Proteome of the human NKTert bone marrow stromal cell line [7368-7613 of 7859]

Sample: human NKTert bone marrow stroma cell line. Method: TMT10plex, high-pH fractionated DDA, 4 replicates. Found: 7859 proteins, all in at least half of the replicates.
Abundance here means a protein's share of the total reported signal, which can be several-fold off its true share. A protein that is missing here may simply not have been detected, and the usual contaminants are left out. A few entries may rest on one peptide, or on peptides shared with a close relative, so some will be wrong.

| rank | gene name | accession | description | amount (ppm) |
| --- | --- | --- | --- | --- |
| 7368 | BMAL1 | O00327 | Basic helix-loop-helix ARNT-like protein 1 | 2.3 |
| 7369 | CT45A10 | P0DMU9 | Cancer/testis antigen family 45 member A10 | 2.3 |
| 7370 | TUBA3E | Q6PEY2 | Tubulin alpha-3E chain | 2.3 |
| 7371 | PRDM10 | E9PLV1 | PR domain zinc finger protein 10 | 2.3 |
| 7372 | FBXO45 | P0C2W1 | F-box/SPRY domain-containing protein 1 | 2.3 |
| 7373 | RBKS | Q9H477 | Ribokinase | 2.3 |
| 7374 | COL10A1 | Q03692 | Collagen alpha-1(X) chain | 2.3 |
| 7375 | DSCC1 | Q9BVC3 | Sister chromatid cohesion protein DCC1 | 2.3 |
| 7376 | SLC5A6 | Q9Y289 | Sodium-dependent multivitamin transporter | 2.3 |
| 7377 | AMMECR1L | Q6DCA0 | AMMECR1-like protein | 2.3 |
| 7378 | TOX2 | Q96NM4 | TOX high mobility group box family member 2 | 2.3 |
| 7379 | RNF145 | Q96MT1 | RING finger protein 145 | 2.3 |
| 7380 | YAE1 | Q9NRH1 | Protein YAE1 homolog | 2.3 |
| 7381 | SEC16B | E9PK14 | Protein transport protein Sec16B | 2.3 |
| 7382 | GAS2L3 | G3V1N3 | GAS2-like protein 3 | 2.3 |
| 7383 | INPP5E | Q9NRR6 | Phosphatidylinositol polyphosphate 5-phosphatase type IV | 2.3 |
| 7384 | MRPL54 | Q6P161 | Large ribosomal subunit protein mL54 | 2.3 |
| 7385 | SFXN2 | Q96NB2 | Sideroflexin-2 | 2.3 |
| 7386 | FAM168B | A1KXE4 | Myelin-associated neurite-outgrowth inhibitor | 2.3 |
| 7387 | UBALD1 | K7EKR5 | UBA-like domain-containing protein 1 | 2.3 |
| 7388 | TBC1D7 | B4DK47 | TBC1 domain family member 7 | 2.3 |
| 7389 | NABP1 | Q96AH0 | SOSS complex subunit B2 | 2.3 |
| 7390 | KLHL20 | Q9Y2M5 | Kelch-like protein 20 | 2.3 |
| 7391 | SCMH1 | A0A087WW29 | Polycomb protein SCMH1 | 2.3 |
| 7392 | ABHD5 | C9JBM3 | 1-acylglycerol-3-phosphate O-acyltransferase ABHD5 | 2.3 |
| 7393 | BORCS6 | Q96GS4 | BLOC-1-related complex subunit 6 | 2.3 |
| 7394 | BMPR2 | Q13873 | Bone morphogenetic protein receptor type-2 | 2.2 |
| 7395 | TMEM231 | H3BMW7 | Transmembrane protein 231 | 2.2 |
| 7396 | IFT20 | J3QR43 | Intraflagellar transport protein 20 homolog | 2.2 |
| 7397 | FCSK | Q8N0W3 | L-fucose kinase | 2.2 |
| 7398 | ZNF561 | Q8N587 | Zinc finger protein 561 | 2.2 |
| 7399 | ASXL2 | E7EWD6 | Putative Polycomb group protein ASXL2 | 2.2 |
| 7400 | KANSL3 | Q9P2N6 | KAT8 regulatory NSL complex subunit 3 | 2.2 |
| 7401 | TSPAN31 | F8VWE0 | Tetraspanin-31 | 2.2 |
| 7402 | CD74 | P04233 | HLA class II histocompatibility antigen gamma chain | 2.2 |
| 7403 | R3HDM1 | Q15032 | R3H domain-containing protein 1 | 2.2 |
| 7404 | LPIN3 | Q9BQK8 | Phosphatidate phosphatase LPIN3 | 2.2 |
| 7405 | ARSK | E9PGI0 | Arylsulfatase K | 2.2 |
| 7406 | SPATA2 | Q9UM82 | Spermatogenesis-associated protein 2 | 2.2 |
| 7407 | IFNGR1 | P15260 | Interferon gamma receptor 1 | 2.2 |
| 7408 | CASP2 | P42575 | Caspase-2 | 2.2 |
| 7409 | SFT2D1 | Q8WV19 | Vesicle transport protein SFT2A | 2.2 |
| 7410 | RAVER2 | Q9HCJ3 | Ribonucleoprotein PTB-binding 2 | 2.2 |
| 7411 | BIRC3 | Q13489 | Baculoviral IAP repeat-containing protein 3 | 2.2 |
| 7412 | SLC31A1 | O15431 | High affinity copper uptake protein 1 | 2.2 |
| 7413 | PDE5A | G5E9C5 | Phosphodiesterase | 2.2 |
| 7414 | DXO | F8WC68 | Decapping and exoribonuclease protein | 2.2 |
| 7415 | DSEL | Q8IZU8 | Dermatan-sulfate epimerase-like protein | 2.2 |
| 7416 | E7EQL1 | E7EQL1 | Ferredoxin-2, mitochondrial | 2.2 |
| 7417 | ENTPD5 | G3V4I0 | Ectonucleoside triphosphate diphosphohydrolase 5 | 2.1 |
| 7418 | NRGN | Q92686 | Neurogranin | 2.1 |
| 7419 | GPN3 | Q9UHW5 | GPN-loop GTPase 3 | 2.1 |
| 7420 | VWA5A | O00534 | von Willebrand factor A domain-containing protein 5A | 2.1 |
| 7421 | SLC35F2 | Q8IXU6 | Solute carrier family 35 member F2 | 2.1 |
| 7422 | SEMA4B | H0YLN3 | Semaphorin-4B | 2.1 |
| 7423 | CDC26 | Q8NHZ8 | Anaphase-promoting complex subunit CDC26 | 2.1 |
| 7424 | GNPTG | Q9UJJ9 | N-acetylglucosamine-1-phosphotransferase subunit gamma | 2.1 |
| 7425 | TROAP | F8W130 | Tastin | 2.1 |
| 7426 | CHST10 | O43529 | Carbohydrate sulfotransferase 10 | 2.1 |
| 7427 | ZDHHC17 | F8VPW2 | Palmitoyltransferase ZDHHC17 | 2.1 |
| 7428 | FANCG | O15287 | Fanconi anemia group G protein | 2.1 |
| 7429 | VSIR | Q9H7M9 | V-type immunoglobulin domain-containing suppressor of T-cell activation | 2.1 |
| 7430 | KYAT1 | B7Z4W5 | Cysteine conjugate-beta lyase cytoplasmic (Glutamine transaminase K, kyneurenine aminotransferase), isoform CRA_b | 2.1 |
| 7431 | MRPS21 | P82921 | Small ribosomal subunit protein bS21m | 2.1 |
| 7432 | FAM50B | Q9Y247 | Protein FAM50B | 2.1 |
| 7433 | PFKFB3 | F2Z2I2 | 6-phosphofructo-2-kinase/fructose-2,6-bisphosphatase 3 | 2.1 |
| 7434 | GYS2 | P54840 | Glycogen [starch] synthase, liver | 2.1 |
| 7435 | SECISBP2 | Q96T21 | Selenocysteine insertion sequence-binding protein 2 | 2.1 |
| 7436 | C1orf122 | Q6ZSJ8 | Uncharacterized protein C1orf122 | 2.1 |
| 7437 | ORAOV1 | F5GWS9 | Oral cancer overexpressed 1 | 2.1 |
| 7438 | GSTA4 | O15217 | Glutathione S-transferase A4 | 2 |
| 7439 | ZNF646 | O15015 | Zinc finger protein 646 | 2 |
| 7440 | TMEM119 | Q4V9L6 | Transmembrane protein 119 | 2 |
| 7441 | NME4 | A2IDC9 | Nucleoside diphosphate kinase, mitochondrial | 2 |
| 7442 | RNASET2 | A0A087WZM2 | Ribonuclease T2 | 2 |
| 7443 | IQSEC2 | Q5JU85 | IQ motif and SEC7 domain-containing protein 2 | 2 |
| 7444 | MAP3K11 | Q16584 | Mitogen-activated protein kinase kinase kinase 11 | 2 |
| 7445 | ASF1B | Q9NVP2 | Histone chaperone ASF1B | 2 |
| 7446 | MRFAP1 | A0A087WTY9 | MORF4 family-associated protein 1 | 2 |
| 7447 | ATXN7L3 | K7EKG9 | Ataxin-7-like protein 3 | 2 |
| 7448 | SAV1 | H0YJ02 | Protein salvador homolog 1 | 2 |
| 7449 | RAB11A | H3BSC1 | Ras-related protein Rab-11A | 2 |
| 7450 | TRAM1L1 | Q8N609 | Translocating chain-associated membrane protein 1-like 1 | 2 |
| 7451 | PPP2R5B | Q15173 | Serine/threonine-protein phosphatase 2A 56 kDa regulatory subunit beta isoform | 2 |
| 7452 | ABHD17A | Q96GS6 | Alpha/beta hydrolase domain-containing protein 17A | 2 |
| 7453 | ZCCHC7 | Q8N3Z6 | Zinc finger CCHC domain-containing protein 7 | 2 |
| 7454 | ARMC5 | J3KQ26 | Armadillo repeat-containing protein 5 | 2 |
| 7455 | CEP63 | Q96MT8 | Centrosomal protein of 63 kDa | 2 |
| 7456 | IRAK3 | Q9Y616 | Interleukin-1 receptor-associated kinase 3 | 2 |
| 7457 | FAM195A | I3L172 | Protein FAM195A | 2 |
| 7458 | CD274 | Q9NZQ7 | Programmed cell death 1 ligand 1 | 2 |
| 7459 | E9PBE3 | E9PBE3 | BBSome complex member BBS5 | 2 |
| 7460 | MRS2 | Q9HD23 | Magnesium transporter MRS2 homolog, mitochondrial | 1.9 |
| 7461 | LCK | P06239 | Tyrosine-protein kinase Lck | 1.9 |
| 7462 | POM121 | Q96HA1 | Nuclear envelope pore membrane protein POM 121 | 1.9 |
| 7463 | BLZF1 | Q9H2G9 | Golgin-45 | 1.9 |
| 7464 | SCARB1 | B7ZKQ9 | SCARB1 protein | 1.9 |
| 7465 | CMPK2 | Q5EBM0 | UMP-CMP kinase 2, mitochondrial | 1.9 |
| 7466 | PACS2 | F8VW41 | Phosphofurin acidic cluster sorting protein 2 | 1.9 |
| 7467 | SLC25A44 | E9PGQ0 | Solute carrier family 25 member 44 | 1.9 |
| 7468 | MPP4 | E9PG92 | MAGUK p55 subfamily member 4 | 1.9 |
| 7469 | OSBPL10 | Q9BXB5 | Oxysterol-binding protein-related protein 10 | 1.9 |
| 7470 | DNLZ | Q5SXM8 | DNL-type zinc finger protein | 1.9 |
| 7471 | VAMP5 | O95183 | Vesicle-associated membrane protein 5 | 1.9 |
| 7472 | RAB17 | Q9H0T7 | Ras-related protein Rab-17 | 1.9 |
| 7473 | SLC25A30 | Q5SVS4 | Kidney mitochondrial carrier protein 1 | 1.9 |
| 7474 | THEM4 | Q5T1C6 | Acyl-coenzyme A thioesterase THEM4 | 1.9 |
| 7475 | TMEM184C | Q9NVA4 | Transmembrane protein 184C | 1.9 |
| 7476 | LAMTOR5 | O43504 | Ragulator complex protein LAMTOR5 | 1.9 |
| 7477 | MUM1 | J3KNX4 | PWWP domain-containing protein MUM1 | 1.9 |
| 7478 | URM1 | Q9BTM9 | Ubiquitin-related modifier 1 | 1.9 |
| 7479 | IFITM3 | Q01628 | Interferon-induced transmembrane protein 3 | 1.9 |
| 7480 | C14orf119 | Q9NWQ9 | Uncharacterized protein C14orf119 | 1.9 |
| 7481 | LIPE | Q05469 | Hormone-sensitive lipase | 1.9 |
| 7482 | LIMK1 | E9PC47 | LIM domain kinase 1 | 1.9 |
| 7483 | FEZ2 | Q7Z674 | Fasciculation and elongation protein zeta 2 (Zygin II), isoform CRA_d | 1.9 |
| 7484 | ANKRD39 | Q53RE8 | Ankyrin repeat domain-containing protein 39 | 1.9 |
| 7485 | PRPF40B | F8VU11 | PRP40 pre-mRNA processing factor 40 homolog B (Yeast), isoform CRA_a | 1.9 |
| 7486 | UVSSA | Q2YD98 | UV-stimulated scaffold protein A | 1.9 |
| 7487 | IFT52 | Q9Y366 | Intraflagellar transport protein 52 homolog | 1.9 |
| 7488 | JAK2 | O60674 | Tyrosine-protein kinase JAK2 | 1.9 |
| 7489 | EIF1B | O60739 | Eukaryotic translation initiation factor 1b | 1.9 |
| 7490 | DOP1A | Q5JWR5 | Protein DOP1A | 1.9 |
| 7491 | LRP10 | Q7Z4F1 | Low-density lipoprotein receptor-related protein 10 | 1.9 |
| 7492 | SP4 | Q02446 | Transcription factor Sp4 | 1.9 |
| 7493 | SLC41A3 | Q96GZ6 | Solute carrier family 41 member 3 | 1.9 |
| 7494 | FICD | Q9BVA6 | Protein adenylyltransferase FICD | 1.9 |
| 7495 | DENND1B | B3KR95 | DENN domain-containing protein 1B | 1.8 |
| 7496 | FOXP4 | B7ZBM3 | Forkhead box protein P4 | 1.8 |
| 7497 | HAUS2 | Q9NVX0 | HAUS augmin-like complex subunit 2 | 1.8 |
| 7498 | CCNE2 | E5RK20 | G1/S-specific cyclin-E2 | 1.8 |
| 7499 | TIAM1 | Q13009 | Rho guanine nucleotide exchange factor TIAM1 | 1.8 |
| 7500 | TMEM54 | Q969K7 | Transmembrane protein 54 | 1.8 |
| 7501 | FAM169A | D6RB01 | Soluble lamin-associated protein of 75 kDa | 1.8 |
| 7502 | KCTD17 | A0A087WX35 | BTB/POZ domain-containing protein KCTD17 | 1.8 |
| 7503 | POU2F1 | A0A0C4DG88 | POU domain protein | 1.8 |
| 7504 | TMPPE | Q6ZT21 | Transmembrane protein with metallophosphoesterase domain | 1.8 |
| 7505 | CNTLN | Q9NXG0 | Centlein | 1.8 |
| 7506 | TTC31 | Q49AM3 | Tetratricopeptide repeat protein 31 | 1.8 |
| 7507 | NUDT18 | Q6ZVK8 | 8-oxo-dGDP phosphatase NUDT18 | 1.8 |
| 7508 | SFXN5 | B8ZZJ6 | Sideroflexin-5 | 1.8 |
| 7509 | BCL7C | Q8WUZ0 | B-cell CLL/lymphoma 7 protein family member C | 1.8 |
| 7510 | UHMK1 | Q8TAS1 | Serine/threonine-protein kinase Kist | 1.8 |
| 7511 | CDCA7 | Q9BWT1 | Cell division cycle-associated protein 7 | 1.8 |
| 7512 | BHLHE41 | Q9C0J9 | Class E basic helix-loop-helix protein 41 | 1.8 |
| 7513 | HERC6 | Q8IVU3 | Probable E3 ubiquitin-protein ligase HERC6 | 1.8 |
| 7514 | COQ10B | B8ZZV9 | Coenzyme Q-binding protein COQ10 homolog B, mitochondrial | 1.8 |
| 7515 | ALKBH7 | Q9BT30 | Alpha-ketoglutarate-dependent dioxygenase alkB homolog 7, mitochondrial | 1.8 |
| 7516 | KBTBD6 | Q86V97 | Kelch repeat and BTB domain-containing protein 6 | 1.8 |
| 7517 | MSANTD2 | Q6P1R3 | Myb/SANT-like DNA-binding domain-containing protein 2 | 1.8 |
| 7518 | ABCD4 | O14678 | Lysosomal cobalamin transporter ABCD4 | 1.7 |
| 7519 | BRSK2 | Q8IWQ3 | Serine/threonine-protein kinase BRSK2 | 1.7 |
| 7520 | A0A0D9SEW6 | A0A0D9SEW6 | Laccase domain-containing protein 1 | 1.7 |
| 7521 | MT1X | P80297 | Metallothionein-1X | 1.7 |
| 7522 | MKKS | Q9HB66 | Alternative protein MKKS | 1.7 |
| 7523 | SMAD1 | Q15797 | Mothers against decapentaplegic homolog 1 | 1.7 |
| 7524 | HRH1 | P35367 | Histamine H1 receptor | 1.7 |
| 7525 | TSKU | Q8WUA8 | Tsukushi | 1.7 |
| 7526 | TMEM131L | A2VDJ0 | Transmembrane protein 131-like | 1.7 |
| 7527 | SLC22A4 | Q9H015 | Solute carrier family 22 member 4 | 1.7 |
| 7528 | CLK2 | B1AVT0 | Dual-specificity protein kinase CLK2 | 1.7 |
| 7529 | ZDHHC7 | Q9NXF8 | Palmitoyltransferase ZDHHC7 | 1.7 |
| 7530 | LYRM7 | D6R994 | Complex III assembly factor LYRM7 | 1.7 |
| 7531 | SERGEF | Q9UGK8 | Secretion-regulating guanine nucleotide exchange factor | 1.7 |
| 7532 | LARP1B | Q659C4 | La-related protein 1B | 1.7 |
| 7533 | MEX3D | Q86XN8 | RNA-binding protein MEX3D | 1.7 |
| 7534 | MGST2 | Q99735 | Microsomal glutathione S-transferase 2 | 1.7 |
| 7535 | KALRN | C9IZQ6 | HCG2022551, isoform CRA_j | 1.7 |
| 7536 | MED31 | I3L2J1 | Mediator of RNA polymerase II transcription subunit 31 | 1.7 |
| 7537 | ALG10 | F5GZZ6 | Dol-P-Glc:Glc(2)Man(9)GlcNAc(2)-PP-Dol alpha-1,2-glucosyltransferase | 1.6 |
| 7538 | SARAF | E5RFJ9 | Store-operated calcium entry-associated regulatory factor | 1.6 |
| 7539 | SMAGP | Q0VAQ4 | Small cell adhesion glycoprotein | 1.6 |
| 7540 | BBOX1 | O75936 | Gamma-butyrobetaine dioxygenase | 1.6 |
| 7541 | SMIM7 | B7WNH4 | Small integral membrane protein 7 | 1.6 |
| 7542 | CSNK1G1 | A0A0U1RQT7 | Casein kinase I isoform gamma-1 | 1.6 |
| 7543 | PLEK2 | H0YIZ5 | Pleckstrin-2 | 1.6 |
| 7544 | APBB1 | A0A075B7G8 | Amyloid beta A4 precursor protein-binding family B member 1 | 1.6 |
| 7545 | RSL24D1 | Q9UHA3 | Probable ribosome biogenesis protein RLP24 | 1.6 |
| 7546 | NBR1 | B7Z5R6 | Next to BRCA1 gene 1 protein | 1.6 |
| 7547 | ANAPC16 | Q96DE5 | Anaphase-promoting complex subunit 16 | 1.6 |
| 7548 | TMEM120B | A0PK00 | Transmembrane protein 120B | 1.6 |
| 7549 | CBLL1 | Q75N03 | E3 ubiquitin-protein ligase Hakai | 1.6 |
| 7550 | AP5B1 | Q2VPB7 | AP-5 complex subunit beta-1 | 1.6 |
| 7551 | STN1 | Q9H668 | CST complex subunit STN1 | 1.6 |
| 7552 | SPANXB1 | Q9NS25 | Sperm protein associated with the nucleus on the X chromosome B1 | 1.6 |
| 7553 | PUS10 | Q3MIT2 | tRNA pseudouridine synthase Pus10 | 1.6 |
| 7554 | CTDSP2 | A0A087WWW2 | Carboxy-terminal domain RNA polymerase II polypeptide A small phosphatase 2 | 1.6 |
| 7555 | C15ORF41 | H3BS01 | CDAN1-interacting nuclease 1 | 1.6 |
| 7556 | PPP3CC | P48454 | Serine/threonine-protein phosphatase 2B catalytic subunit gamma isoform | 1.6 |
| 7557 | F2R | P25116 | Proteinase-activated receptor 1 | 1.6 |
| 7558 | GID4 | K7ELH7 | Glucose-induced degradation protein 4 homolog | 1.6 |
| 7559 | TATDN2 | Q93075 | 3'-5' RNA nuclease TATDN2 | 1.6 |
| 7560 | ARPP19 | P56211 | cAMP-regulated phosphoprotein 19 | 1.6 |
| 7561 | CENPO | Q9BU64 | Centromere protein O | 1.6 |
| 7562 | DCN | F8VUF6 | Decorin | 1.6 |
| 7563 | BDH1 | C9K0G7 | D-beta-hydroxybutyrate dehydrogenase, mitochondrial | 1.6 |
| 7564 | TIMM17A | Q99595 | Mitochondrial import inner membrane translocase subunit Tim17-A | 1.6 |
| 7565 | LRRC14 | Q15048 | Leucine-rich repeat-containing protein 14 | 1.6 |
| 7566 | ZNF131 | P52739 | Zinc finger protein 131 | 1.6 |
| 7567 | ABHD2 | P08910 | Monoacylglycerol lipase ABHD2 | 1.5 |
| 7568 | TIGD5 | Q53EQ6 | Tigger transposable element-derived protein 5 | 1.5 |
| 7569 | COA4 | Q9NYJ1 | Cytochrome c oxidase assembly factor 4 homolog, mitochondrial | 1.5 |
| 7570 | GAB1 | Q13480 | GRB2-associated-binding protein 1 | 1.5 |
| 7571 | ORAI1 | A0A0B4J2E8 | Calcium release-activated calcium channel protein 1 | 1.5 |
| 7572 | SNAPC3 | Q5T282 | snRNA-activating protein complex subunit 3 | 1.5 |
| 7573 | EPHA4 | P54764 | Ephrin type-A receptor 4 | 1.5 |
| 7574 | GAREM1 | Q9H706 | GRB2-associated and regulator of MAPK protein 1 | 1.5 |
| 7575 | SLC35D2 | Q5VZJ2 | UDP-N-acetylglucosamine/UDP-glucose/GDP-mannose transporter | 1.5 |
| 7576 | PTOV1 | M0QY25 | Prostate tumor-overexpressed gene 1 protein | 1.5 |
| 7577 | ST3GAL2 | Q16842 | CMP-N-acetylneuraminate-beta-galactosamide-alpha-2,3-sialyltransferase 2 | 1.5 |
| 7578 | BTN3A2 | P78410 | Butyrophilin subfamily 3 member A2 | 1.5 |
| 7579 | ERCC8 | Q13216 | DNA excision repair protein ERCC-8 | 1.5 |
| 7580 | PHLPP2 | H3BMS5 | PH domain leucine-rich repeat-containing protein phosphatase 2 | 1.5 |
| 7581 | ACTMAP | Q5BKX5 | Actin maturation protease | 1.5 |
| 7582 | RECQL5 | O94762 | ATP-dependent DNA helicase Q5 | 1.5 |
| 7583 | METTL15 | A6NJ78 | 12S rRNA N(4)-cytidine methyltransferase METTL15 | 1.5 |
| 7584 | DNAAF9 | Q5TEA3 | Dynein axonemal assembly factor 9 | 1.5 |
| 7585 | NOL4L | A0A087X0N3 | Nucleolar protein 4-like | 1.5 |
| 7586 | BTN3A3 | O00478 | Butyrophilin subfamily 3 member A3 | 1.5 |
| 7587 | CTC1 | Q2NKJ3 | CST complex subunit CTC1 | 1.5 |
| 7588 | FAR2 | Q96K12 | Fatty acyl-CoA reductase 2 | 1.5 |
| 7589 | CLIP4 | B5MCH3 | CAP-Gly domain-containing linker protein 4 | 1.5 |
| 7590 | RAB11FIP3 | A0A0J9YWV4 | Rab11 family-interacting protein 3 | 1.5 |
| 7591 | KCTD4 | Q8WVF5 | BTB/POZ domain-containing protein KCTD4 | 1.5 |
| 7592 | DEDD | B1AQP5 | Death effector domain containing, isoform CRA_b | 1.5 |
| 7593 | FBXO18 | F6UZG9 | F-box DNA helicase 1 | 1.5 |
| 7594 | SPHK2 | M0R344 | Sphingosine kinase 2 | 1.5 |
| 7595 | NRG1 | H0YBA3 | Pro-neuregulin-1, membrane-bound isoform | 1.5 |
| 7596 | XYLT1 | Q86Y38 | Xylosyltransferase 1 | 1.5 |
| 7597 | ZNF629 | Q9UEG4 | Zinc finger protein 629 | 1.5 |
| 7598 | TBKBP1 | A7MCY6 | TANK-binding kinase 1-binding protein 1 | 1.5 |
| 7599 | SFMBT1 | Q9UHJ3 | Scm-like with four MBT domains protein 1 | 1.5 |
| 7600 | MARK4 | Q96L34 | MAP/microtubule affinity-regulating kinase 4 | 1.4 |
| 7601 | MED8 | Q96G25 | Mediator of RNA polymerase II transcription subunit 8 | 1.4 |
| 7602 | LRRC32 | Q14392 | Transforming growth factor beta activator LRRC32 | 1.4 |
| 7603 | AREL1 | G3V506 | Apoptosis-resistant E3 ubiquitin protein ligase 1 | 1.4 |
| 7604 | CLUAP1 | I3L121 | Clusterin-associated protein 1 | 1.4 |
| 7605 | RNF170 | E9PP55 | E3 ubiquitin-protein ligase RNF170 | 1.4 |
| 7606 | CASTOR2 | A6NHX0 | Cytosolic arginine sensor for mTORC1 subunit 2 | 1.4 |
| 7607 | EEIG2 | Q5T8I3 | EEIG family member 2 | 1.4 |
| 7608 | VIMP | E9PN30 | Selenoprotein S | 1.4 |
| 7609 | SLC11A2 | F8W1P7 | Natural resistance-associated macrophage protein 2 | 1.4 |
| 7610 | IGFBP4 | P22692 | Insulin-like growth factor-binding protein 4 | 1.4 |
| 7611 | PRR14 | Q9BWN1 | Proline-rich protein 14 | 1.4 |
| 7612 | ABCA2 | A0A087WXK5 | ATP-binding cassette sub-family A member 2 | 1.4 |
| 7613 | ATP6V0D2 | Q8N8Y2 | V-type proton ATPase subunit d 2 | 1.4 |